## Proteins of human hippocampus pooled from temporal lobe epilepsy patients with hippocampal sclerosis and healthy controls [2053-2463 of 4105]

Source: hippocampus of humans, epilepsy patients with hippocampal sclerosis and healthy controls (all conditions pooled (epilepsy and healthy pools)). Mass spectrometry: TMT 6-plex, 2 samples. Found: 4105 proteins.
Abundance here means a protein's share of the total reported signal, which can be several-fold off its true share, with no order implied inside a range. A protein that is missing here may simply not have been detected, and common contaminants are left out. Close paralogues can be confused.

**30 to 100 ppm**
Gene name,Protein id,Protein
AARSD1,Q9BTE6,Alanyl-tRNA editing protein Aarsd1
ABHD14B,Q96IU4,Putative protein-lysine deacylase ABHD14B
ABRAXAS2,Q15018,BRISC complex subunit Abraxas 2
ACACA,Q13085,Acetyl-CoA carboxylase 1
ACOT8,O14734,Acyl-coenzyme A thioesterase 8
ACSF2,Q96CM8,"Medium-chain acyl-CoA ligase ACSF2, mitochondrial"
ACSL4,O60488,Long-chain-fatty-acid--CoA ligase 4
ADA,P00813,Adenosine deaminase
ADH1B,P00325,All-trans-retinol dehydrogenase [NAD(+)] ADH1B
ADK,P55263,Adenosine kinase
AGO1,Q9UL18,Protein argonaute-1
AIDA,Q96BJ3,"Axin interactor, dorsalization-associated protein"
AIMP2,Q13155,Aminoacyl tRNA synthase complex-interacting multifunctional protein 2
AIP,O00170,AH receptor-interacting protein
ALDH18A1,P54886,Delta-1-pyrroline-5-carboxylate synthase
ALDH1B1,P30837,"Aldehyde dehydrogenase X, mitochondrial"
ALYREF,Q86V81,THO complex subunit 4
ANKFY1,Q9P2R3,Rabankyrin-5
ANKRD28,O15084,Serine/threonine-protein phosphatase 6 regulatory ankyrin repeat subunit A
AP3M1,Q9Y2T2,AP-3 complex subunit mu-1
APLP1,P51693,Amyloid beta precursor like protein 1
APOH,P02749,Beta-2-glycoprotein 1
APOL2,Q9BQE5,Apolipoprotein L2
APOO,Q9BUR5,MICOS complex subunit MIC26
ARF3,P61204,ADP-ribosylation factor 3
ARF5,P84085,ADP-ribosylation factor 5
ARFGAP2,Q8N6H7,ADP-ribosylation factor GTPase-activating protein 2
ARHGAP32,A7KAX9,Rho GTPase-activating protein 32
ARHGEF11,O15085,Rho guanine nucleotide exchange factor 11
ARL6IP5,O75915,PRA1 family protein 3
ARMT1,Q9H993,Damage-control phosphatase ARMT1
ARPIN,Q7Z6K5,Arpin
ARRB2,P32121,Beta-arrestin-2
ASPH,Q12797,Aspartyl/asparaginyl beta-hydroxylase
ASPSCR1,Q9BZE9,Tether containing UBX domain for GLUT4
ASTN1,O14525,Astrotactin-1
ATAD1,Q8NBU5,Outer mitochondrial transmembrane helix translocase
ATCAY,Q86WG3,Caytaxin
ATP9A,O75110,Probable phospholipid-transporting ATPase IIA
ATXN2,Q99700,Ataxin-2
AZGP1,P25311,Zinc-alpha-2-glycoprotein
B4GAT1,O43505,"Beta-1,4-glucuronyltransferase 1"
BABAM2,Q9NXR7,BRISC and BRCA1-A complex member 2
BCKDHA,P12694,"2-oxoisovalerate dehydrogenase subunit alpha, mitochondrial"
BLTP3B,A0JNW5,Bridge-like lipid transfer protein family member 3B
BZW1,Q7L1Q6,eIF5-mimic protein 2
C2CD2L,O14523,Phospholipid transfer protein C2CD2L
C4A,P0C0L4,Complement C4-A
CACNA2D3,Q8IZS8,Voltage-dependent calcium channel subunit alpha-2/delta-3
CACNB1,Q02641,Voltage-dependent L-type calcium channel subunit beta-1
CAMKK2,Q96RR4,Calcium/calmodulin-dependent protein kinase kinase 2
CAMSAP1,Q5T5Y3,Calmodulin-regulated spectrin-associated protein 1
CAPN2,P17655,Calpain-2 catalytic subunit
CAPN5,O15484,Calpain-5
CAVIN1,Q6NZI2,Caveolae-associated protein 1
CBX3,Q13185,Chromobox protein homolog 3
CC2D1A,Q6P1N0,Coiled-coil and C2 domain-containing protein 1A
CC2D1B,Q5T0F9,Coiled-coil and C2 domain-containing protein 1B
CCDC124,Q96CT7,Coiled-coil domain-containing protein 124
CCDC25,Q86WR0,Coiled-coil domain-containing protein 25
CCDC93,Q567U6,Coiled-coil domain-containing protein 93
CCNY,Q8ND76,Cyclin-Y
CCS,O14618,Copper chaperone for superoxide dismutase
CD81,P60033,CD81 antigen
CD99L2,Q8TCZ2,CD99 antigen-like protein 2
CDK5RAP3,Q96JB5,CDK5 regulatory subunit-associated protein 3
CELF1,Q92879,CUGBP Elav-like family member 1
CELF4,Q9BZC1,CUGBP Elav-like family member 4
CELSR2,Q9HCU4,Cadherin EGF LAG seven-pass G-type receptor 2
CEND1,Q8N111,Cell cycle exit and neuronal differentiation protein 1
CFB,P00751,Complement factor B
CHGA,P10645,Chromogranin-A
CHMP2A,O43633,Charged multivesicular body protein 2a
CHMP5,Q9NZZ3,Charged multivesicular body protein 5
CHN1,P15882,N-chimaerin
CKM,P06732,Creatine kinase M-type
CLINT1,Q14677,Clathrin interactor 1
CLIP3,Q96DZ5,CAP-Gly domain-containing linker protein 3
CNBP,P62633,CCHC-type zinc finger nucleic acid binding protein
CNPY2,Q9Y2B0,Protein canopy homolog 2
COA5,Q86WW8,Cytochrome c oxidase assembly factor 5
COL4A2,P08572,Collagen alpha-2(IV) chain
COL6A1,P12109,Collagen alpha-1(VI) chain
COPE,O14579,Coatomer subunit epsilon
COQ5,Q5HYK3,"2-methoxy-6-polyprenyl-1,4-benzoquinol methylase, mitochondrial"
CPLX1,O14810,Complexin-1
CPLX3,Q8WVH0,Complexin-3
CPSF6,Q16630,Cleavage and polyadenylation specificity factor subunit 6
CRTAC1,Q9NQ79,Cartilage acidic protein 1
CSK,P41240,Tyrosine-protein kinase CSK
CTBP2,P56545,C-terminal-binding protein 2
CTTNBP2,Q8WZ74,Cortactin-binding protein 2
CUL4B,Q13620,Cullin-4B
CYB5R1,Q9UHQ9,NADH-cytochrome b5 reductase 1
CYFIP1,Q7L576,Cytoplasmic FMR1-interacting protein 1
CYRIA,Q9H0Q0,CYFIP-related Rac1 interactor A
DAB2IP,Q5VWQ8,Disabled homolog 2-interacting protein
DARS2,Q6PI48,"Aspartate--tRNA ligase, mitochondrial"
DCN,P07585,Decorin
DGKG,P49619,Diacylglycerol kinase gamma
DIABLO,Q9NR28,Diablo IAP-binding mitochondrial protein
DIAPH2,O60879,Protein diaphanous homolog 2
DIRAS2,Q96HU8,GTP-binding protein Di-Ras2
DMWD,Q09019,Dystrophia myotonica WD repeat-containing protein
DNAJA3,Q96EY1,"DnaJ homolog subfamily A member 3, mitochondrial"
DNAJC13,O75165,DnaJ homolog subfamily C member 13
DNAJC8,O75937,DnaJ homolog subfamily C member 8
DNAL1,Q4LDG9,Dynein axonemal light chain 1
DOC2A,Q14183,Double C2-like domain-containing protein alpha
DOCK9,Q9BZ29,Dedicator of cytokinesis protein 9
ECPAS,Q5VYK3,Proteasome adapter and scaffold protein ECM29
EFR3B,Q9Y2G0,Protein EFR3 homolog B
EFTUD2,Q15029,116 kDa U5 small nuclear ribonucleoprotein component
EGLN1,Q9GZT9,Egl nine homolog 1
EIF2S2,P20042,Eukaryotic translation initiation factor 2 subunit 2
EIF3D,O15371,Eukaryotic translation initiation factor 3 subunit D
EIF3L,Q9Y262,Eukaryotic translation initiation factor 3 subunit L
EIF5B,O60841,Eukaryotic translation initiation factor 5B
ELMO1,Q92556,Engulfment and cell motility protein 1
EML2,O95834,Echinoderm microtubule-associated protein-like 2
EML3,Q32P44,Echinoderm microtubule-associated protein-like 3
EML4,Q9HC35,Echinoderm microtubule-associated protein-like 4
ERI3,O43414,ERI1 exoribonuclease 3
ERLEC1,Q96DZ1,Endoplasmic reticulum lectin 1
ESYT1,Q9BSJ8,Extended synaptotagmin-1
EVL,Q9UI08,Ena/VASP-like protein
EWSR1,Q01844,RNA-binding protein EWS
EXOC6B,Q9Y2D4,Exocyst complex component 6B
F2,P00734,Prothrombin
FABP1,P07148,"Fatty acid-binding protein, liver"
FAM162A,Q96A26,Protein FAM162A
FAM177A1,Q8N128,Protein FAM177A1
FAM98A,Q8NCA5,Protein FAM98A
FAM98B,Q52LJ0,Protein FAM98B
FGF12,P61328,Fibroblast growth factor 12
FKBP15,Q5T1M5,FK506-binding protein 15
FN1,P02751,Fibronectin
GABRA1,P14867,Gamma-aminobutyric acid receptor subunit alpha-1
GCA,P28676,Grancalcin
GDAP1L1,Q96MZ0,Ganglioside-induced differentiation-associated protein 1-like 1
GGA3,Q9NZ52,ADP-ribosylation factor-binding protein GGA3
GMPPB,Q9Y5P6,Mannose-1-phosphate guanylyltransferase catalytic subunit beta
GNG10,P50151,Guanine nucleotide-binding protein G(I)/G(S)/G(O) subunit gamma-10
GNG5,P63218,Guanine nucleotide-binding protein G(I)/G(S)/G(O) subunit gamma-5
GPC1,P35052,Glypican-1
GPM6B,Q13491,Neuronal membrane glycoprotein M6-b
GPR158,Q5T848,Metabotropic glycine receptor
GPRC5B,Q9NZH0,G-protein coupled receptor family C group 5 member B
GRM3,Q14832,Metabotropic glutamate receptor 3
GSK3B,P49841,Glycogen synthase kinase-3 beta
GSTK1,Q9Y2Q3,Glutathione S-transferase kappa 1
GSTT2,P0CG29,Glutathione S-transferase theta-2
GTF2I,P78347,General transcription factor II-I
GTPBP1,O00178,GTP-binding protein 1
GUCY1A2,P33402,Guanylate cyclase soluble subunit alpha-2
HBS1L,Q9Y450,HBS1-like protein
HCLS1,P14317,Hematopoietic lineage cell-specific protein
HDHD3,Q9BSH5,Haloacid dehalogenase-like hydrolase domain-containing protein 3
HNRNPUL1,Q9BUJ2,Heterogeneous nuclear ribonucleoprotein U-like protein 1
HS1BP3,Q53T59,HCLS1-binding protein 3
HSBP1,O75506,Heat shock factor-binding protein 1
HSD17B8,Q92506,(3R)-3-hydroxyacyl-CoA dehydrogenase
HSPA13,P48723,Heat shock 70 kDa protein 13
INF2,Q27J81,Inverted formin-2
ISCA1,Q9BUE6,"Iron-sulfur cluster assembly 1 homolog, mitochondrial"
ISCA2,Q86U28,"Iron-sulfur cluster assembly 2 homolog, mitochondrial"
ISOC1,Q96CN7,Isochorismatase domain-containing protein 1
ITGB2,P05107,Integrin beta-2
ITIH2,P19823,Inter-alpha-trypsin inhibitor heavy chain H2
ITPA,Q9BY32,Inosine triphosphate pyrophosphatase
ITPK1,Q13572,Inositol-tetrakisphosphate 1-kinase
ITPKB,P27987,Inositol-trisphosphate 3-kinase B
JAM2,P57087,Junctional adhesion molecule B
KATNB1,Q9BVA0,Katanin p80 WD40 repeat-containing subunit B1
KHDRBS3,O75525,"KH domain-containing, RNA-binding, signal transduction-associated protein 3"
KIAA1549L,Q6ZVL6,UPF0606 protein KIAA1549L
KIF20B,Q96Q89,Kinesin-like protein KIF20B
KIF5A,Q12840,Kinesin heavy chain isoform 5A
KIFAP3,Q92845,Kinesin-associated protein 3
KIT,P10721,Mast/stem cell growth factor receptor Kit
KSR1,Q8IVT5,Kinase suppressor of Ras 1
L2HGDH,Q9H9P8,"L-2-hydroxyglutarate dehydrogenase, mitochondrial"
LAMP1,P11279,Lysosome-associated membrane glycoprotein 1
LAMTOR1,Q6IAA8,Ragulator complex protein LAMTOR1
LAMTOR3,Q9UHA4,Ragulator complex protein LAMTOR3
LARS1,Q9P2J5,"Leucine--tRNA ligase, cytoplasmic"
LARS2,Q15031,"Leucine--tRNA ligase, mitochondrial"
LCP1,P13796,Plastin-2
LIN7C,Q9NUP9,Protein lin-7 homolog C
LNPK,Q9C0E8,Endoplasmic reticulum junction formation protein lunapark
LRRC59,Q96AG4,Leucine-rich repeat-containing protein 59
LRRFIP1,Q32MZ4,Leucine-rich repeat flightless-interacting protein 1
LSM7,Q9UK45,U6 snRNA-associated Sm-like protein LSm7
LYPLA1,O75608,Acyl-protein thioesterase 1
LYRM7,Q5U5X0,Complex III assembly factor LYRM7
LYSMD2,Q8IV50,LysM and putative peptidoglycan-binding domain-containing protein 2
M6PR,P20645,Cation-dependent mannose-6-phosphate receptor
MACROD2,A1Z1Q3,ADP-ribose glycohydrolase MACROD2
MAGI2,Q86UL8,"Membrane-associated guanylate kinase, WW and PDZ domain-containing protein 2"
MBNL2,Q5VZF2,Muscleblind-like protein 2
MCAM,P43121,Cell surface glycoprotein MUC18
MCRIP1,C9JLW8,Mapk-regulated corepressor-interacting protein 1
MESD,Q14696,LRP chaperone MESD
METTL26,Q96S19,Methyltransferase-like 26
MICOS13,Q5XKP0,MICOS complex subunit MIC13
MIEN1,Q9BRT3,Migration and invasion enhancer 1
MOB1B,Q7L9L4,MOB kinase activator 1B
MOCS2,O96033,Molybdopterin synthase sulfur carrier subunit
MOXD1,Q6UVY6,DBH-like monooxygenase protein 1
MRAS,O14807,Ras-related protein M-Ras
MRPL1,Q9BYD6,Large ribosomal subunit protein uL1m
MRPL12,P52815,Large ribosomal subunit protein bL12m
MRPL46,Q9H2W6,Large ribosomal subunit protein mL46
MRTFB,Q9ULH7,Myocardin-related transcription factor B
MTAP,Q13126,S-methyl-5'-thioadenosine phosphorylase
MTCH1,Q9NZJ7,Mitochondrial carrier homolog 1
MTDH,Q86UE4,Protein LYRIC
MTFR1L,Q9H019,Mitochondrial fission regulator 1-like
MTX3,Q5HYI7,Metaxin-3
MVD,P53602,Diphosphomevalonate decarboxylase
NAA15,Q9BXJ9,"N-alpha-acetyltransferase 15, NatA auxiliary subunit"
NACA,E9PAV3,"Nascent polypeptide-associated complex subunit alpha, muscle-specific form"
NCALD,P61601,Neurocalcin-delta
NCK1,P16333,SH2/SH3 adapter protein NCK1
NEO1,Q92859,Neogenin
NF1,P21359,Neurofibromin
NHLRC2,Q8NBF2,NHL repeat-containing protein 2
NIPSNAP3B,Q9BS92,Protein NipSnap homolog 3B
NLN,Q9BYT8,"Neurolysin, mitochondrial"
NMRAL1,Q9HBL8,NmrA-like family domain-containing protein 1
NMT1,P30419,Glycylpeptide N-tetradecanoyltransferase 1
NOMO2,Q5JPE7,BOS complex subunit NOMO2
NOS1,P29475,Nitric oxide synthase 1
NPC2,P61916,NPC intracellular cholesterol transporter 2
NQO2,P16083,Ribosyldihydronicotinamide dehydrogenase [quinone]
NT5E,P21589,5'-nucleotidase
NUDT2,P50583,Bis(5'-nucleosyl)-tetraphosphatase [asymmetrical]
NUDT21,O43809,Cleavage and polyadenylation specificity factor subunit 5
NUDT3,O95989,Diphosphoinositol polyphosphate phosphohydrolase 1
NUDT4,Q9NZJ9,Diphosphoinositol polyphosphate phosphohydrolase 2
NUDT5,Q9UKK9,ADP-sugar pyrophosphatase
ORM2,P19652,Alpha-1-acid glycoprotein 2
PAM,P19021,Peptidyl-glycine alpha-amidating monooxygenase
PAM16,Q9Y3D7,Mitochondrial import inner membrane translocase subunit TIM16
PANK2,Q9BZ23,"Pantothenate kinase 2, mitochondrial"
PCDH9,Q9HC56,Protocadherin-9
PCP4,P48539,Calmodulin regulator protein PCP4
PCYOX1,Q9UHG3,Prenylcysteine oxidase 1
PDE12,Q6L8Q7,"2',5'-phosphodiesterase 12"
PDE1B,Q01064,"Dual specificity calcium/calmodulin-dependent 3',5'-cyclic nucleotide phosphodiesterase 1B"
PDK2,Q15119,"[Pyruvate dehydrogenase (acetyl-transferring)] kinase isozyme 2, mitochondrial"
PELO,Q9BRX2,Protein pelota homolog
PFAS,O15067,Phosphoribosylformylglycinamidine synthase
PGM2,Q96G03,Phosphopentomutase
PGRMC2,O15173,Membrane-associated progesterone receptor component 2
PHLDB1,Q86UU1,Pleckstrin homology-like domain family B member 1
PHYHD1,Q5SRE7,Phytanoyl-CoA dioxygenase domain-containing protein 1
PKP2,Q99959,Plakophilin-2
PLAAT3,P53816,Phospholipase A and acyltransferase 3
PLEKHA2,Q9HB19,Pleckstrin homology domain-containing family A member 2
PLG,P00747,Plasminogen
PPAT,Q06203,Amidophosphoribosyltransferase
PPP1CB,P62140,Serine/threonine-protein phosphatase PP1-beta catalytic subunit
PPP1R12B,O60237,Protein phosphatase 1 regulatory subunit 12B
PPP2CA,P67775,Serine/threonine-protein phosphatase 2A catalytic subunit alpha isoform
PPP2R5C,Q13362,Serine/threonine-protein phosphatase 2A 56 kDa regulatory subunit gamma isoform
PPP6R2,O75170,Serine/threonine-protein phosphatase 6 regulatory subunit 2
PREX1,Q8TCU6,"Phosphatidylinositol 3,4,5-trisphosphate-dependent Rac exchanger 1 protein"
PRODH,O43272,"Proline dehydrogenase 1, mitochondrial"
PRPH,P41219,Peripherin
PRRT2,Q7Z6L0,Proline-rich transmembrane protein 2
PRRT3,Q5FWE3,Proline-rich transmembrane protein 3
PRUNE2,Q8WUY3,Protein prune homolog 2
PSD,A5PKW4,PH and SEC7 domain-containing protein 1
PSMB2,P49721,Proteasome subunit beta type-2
PSMD14,O00487,26S proteasome non-ATPase regulatory subunit 14
PTBP1,P26599,Polypyrimidine tract-binding protein 1
PTK2,Q05397,Focal adhesion kinase 1
PUDP,Q08623,Pseudouridine-5'-phosphatase
PYGL,P06737,"Glycogen phosphorylase, liver form"
QNG1,Q5T6V5,Queuosine 5'-phosphate N-glycosylase/hydrolase
QPRT,Q15274,Nicotinate-nucleotide pyrophosphorylase [carboxylating]
RAB21,Q9UL25,Ras-related protein Rab-21
RAB35,Q15286,Ras-related protein Rab-35
RAB39B,Q96DA2,Ras-related protein Rab-39B
RAB5C,P51148,Ras-related protein Rab-5C
RABGAP1L,B7ZAP0,"Rab GTPase-activating protein 1-like, isoform 10"
RABGGTB,P53611,Geranylgeranyl transferase type-2 subunit beta
RABL3,Q5HYI8,Rab-like protein 3
RALBP1,Q15311,RalA-binding protein 1
RANBP3,Q9H6Z4,Ran-binding protein 3
RAPGEF4,Q8WZA2,Rap guanine nucleotide exchange factor 4
RAPH1,Q70E73,Ras-associated and pleckstrin homology domains-containing protein 1
RASGRF2,O14827,Ras-specific guanine nucleotide-releasing factor 2
RBM4,Q9BWF3,RNA-binding protein 4
RBP7,Q96R05,Retinoid-binding protein 7
RBSN,Q9H1K0,Rabenosyn-5
RCAN1,P53805,Calcipressin-1
RCN2,Q14257,Reticulocalbin-2
RDH11,Q8TC12,Retinol dehydrogenase 11
RHOT1,Q8IXI2,Mitochondrial Rho GTPase 1
RIMBP2,O15034,RIMS-binding protein 2
RNF123,Q5XPI4,E3 ubiquitin-protein ligase RNF123
RNMT,O43148,mRNA cap guanine-N(7) methyltransferase
RNPEP,Q9H4A4,Aminopeptidase B
ROBO2,Q9HCK4,Roundabout homolog 2
ROGDI,Q9GZN7,Protein rogdi homolog
RPL14,P50914,Large ribosomal subunit protein eL14
RPL18,Q07020,Large ribosomal subunit protein eL18
RPL19,P84098,Large ribosomal subunit protein eL19
RPL24,P83731,Large ribosomal subunit protein eL24
RPL26,P61254,Large ribosomal subunit protein uL24
RPL27,P61353,Large ribosomal subunit protein eL27
RPL31,P62899,Large ribosomal subunit protein eL31
RPL32,P62910,Large ribosomal subunit protein eL32
RPL37A,P61513,Large ribosomal subunit protein eL43
RPL38,P63173,Large ribosomal subunit protein eL38
RPL8,P62917,Large ribosomal subunit protein uL2
RPL9,P32969,Large ribosomal subunit protein uL6
RPS28,P62857,Small ribosomal subunit protein eS28
RTN4IP1,Q8WWV3,"NAD(P)H oxidoreductase RTN4IP1, mitochondrial"
S100A16,Q96FQ6,Protein S100-A16
S100A8,P05109,Protein S100-A8
SAMHD1,Q9Y3Z3,Deoxynucleoside triphosphate triphosphohydrolase SAMHD1
SCAMP3,O14828,Secretory carrier-associated membrane protein 3
SCN2B,O60939,Sodium channel regulatory subunit beta-2
SCO1,O75880,"Protein SCO1 homolog, mitochondrial"
SDSL,Q96GA7,Serine dehydratase-like
SEPTIN10,Q9P0V9,Septin-10
SERPINC1,P01008,Antithrombin-III
SF3B3,Q15393,Splicing factor 3B subunit 3
SGSM1,Q2NKQ1,Small G protein signaling modulator 1
SH3BGRL2,Q9UJC5,SH3 domain-binding glutamic acid-rich-like protein 2
SHMT1,P34896,"Serine hydroxymethyltransferase, cytosolic"
SIAE,Q9HAT2,Sialate O-acetylesterase
SLC12A2,P55011,Solute carrier family 12 member 2
SLC7A5,Q01650,Large neutral amino acids transporter small subunit 1
SMAP,O00193,Small acidic protein
SMARCC2,Q8TAQ2,SWI/SNF complex subunit SMARCC2
SMC3,Q9UQE7,Structural maintenance of chromosomes protein 3
SNRNP70,P08621,U1 small nuclear ribonucleoprotein 70 kDa
SNRPB,P14678,Small nuclear ribonucleoprotein-associated proteins B and B'
SNRPD2,P62316,Small nuclear ribonucleoprotein Sm D2
SNU13,P55769,NHP2-like protein 1
SNX15,Q9NRS6,Sorting nexin-15
SNX9,Q9Y5X1,Sorting nexin-9
SORBS3,O60504,Vinexin
SPARC,P09486,SPARC
SRP68,Q9UHB9,Signal recognition particle subunit SRP68
SRPRB,Q9Y5M8,Signal recognition particle receptor subunit beta
SRR,Q9GZT4,Serine racemase
SRSF9,Q13242,Serine/arginine-rich splicing factor 9
SSR4,P51571,Translocon-associated protein subunit delta
STAT5A,P42229,Signal transducer and activator of transcription 5A
STAU1,O95793,Double-stranded RNA-binding protein Staufen homolog 1
STK24,Q9Y6E0,Serine/threonine-protein kinase 24
STMN2,Q93045,Stathmin-2
STRN3,Q13033,Striatin-3
SUPV3L1,Q8IYB8,"ATP-dependent RNA helicase SUPV3L1, mitochondrial"
SYAP1,Q96A49,Synapse-associated protein 1
SYNGR1,O43759,Synaptogyrin-1
SYNGR3,O43761,Synaptogyrin-3
SYT3,Q9BQG1,Synaptotagmin-3
SYTL4,Q96C24,Synaptotagmin-like protein 4
TAC1,P20366,Protachykinin-1
TACC1,O75410,Transforming acidic coiled-coil-containing protein 1
TACO1,Q9BSH4,Translational activator of cytochrome c oxidase 1
TAOK2,Q9UL54,Serine/threonine-protein kinase TAO2
TARDBP,Q13148,TAR DNA-binding protein 43
TATDN1,Q6P1N9,Deoxyribonuclease TATDN1
TAX1BP1,Q86VP1,Tax1-binding protein 1
TBC1D13,Q9NVG8,TBC1 domain family member 13
TBCC,Q15814,Tubulin-specific chaperone C
TCEA1,P23193,Transcription elongation factor A protein 1
TECR,Q9NZ01,Very-long-chain enoyl-CoA reductase
TERF2IP,Q9NYB0,Telomeric repeat-binding factor 2-interacting protein 1
TINAGL1,Q9GZM7,Tubulointerstitial nephritis antigen-like
TNKS1BP1,Q9C0C2,182 kDa tankyrase-1-binding protein
TRAPPC3,O43617,Trafficking protein particle complex subunit 3
TRAPPC6B,Q86SZ2,Trafficking protein particle complex subunit 6B
TRAPPC9,Q96Q05,Trafficking protein particle complex subunit 9
TRIM25,Q14258,E3 ubiquitin/ISG15 ligase TRIM25
TRIM46,Q7Z4K8,Tripartite motif-containing protein 46
TRMT10C,Q7L0Y3,tRNA methyltransferase 10 homolog C
TRNT1,Q96Q11,"CCA tRNA nucleotidyltransferase 1, mitochondrial"
TSC1,Q92574,Hamartin
TSC2,P49815,Tuberin
TSC22D2,O75157,TSC22 domain family protein 2
TTBK1,Q5TCY1,Tau-tubulin kinase 1
TTC9,Q92623,Tetratricopeptide repeat protein 9A
TTC9C,Q8N5M4,Tetratricopeptide repeat protein 9C
TUBB1,Q9H4B7,Tubulin beta-1 chain
UBE2Q1,Q7Z7E8,Ubiquitin-conjugating enzyme E2 Q1
UBE3A,Q05086,Ubiquitin-protein ligase E3A
UBLCP1,Q8WVY7,Ubiquitin-like domain-containing CTD phosphatase 1
UBQLN2,Q9UHD9,Ubiquilin-2
UCHL3,P15374,Ubiquitin carboxyl-terminal hydrolase isozyme L3
UFD1,Q92890,Ubiquitin recognition factor in ER-associated degradation protein 1
UQCC2,Q9BRT2,Ubiquinol-cytochrome c reductase complex assembly factor 2
USP11,P51784,Ubiquitin carboxyl-terminal hydrolase 11
VPS11,Q9H270,Vacuolar protein sorting-associated protein 11 homolog
VPS13C,Q709C8,Intermembrane lipid transfer protein VPS13C
VPS18,Q9P253,Vacuolar protein sorting-associated protein 18 homolog
VPS26A,O75436,Vacuolar protein sorting-associated protein 26A
VPS53,Q5VIR6,Vacuolar protein sorting-associated protein 53 homolog
WASHC2A,Q641Q2,WASH complex subunit 2A
WDR26,Q9H7D7,WD repeat-containing protein 26
XPO1,O14980,Exportin-1
YARS2,Q9Y2Z4,"Tyrosine--tRNA ligase, mitochondrial"
YTHDF3,Q7Z739,YTH domain-containing family protein 3
ZPR1,O75312,Zinc finger protein ZPR1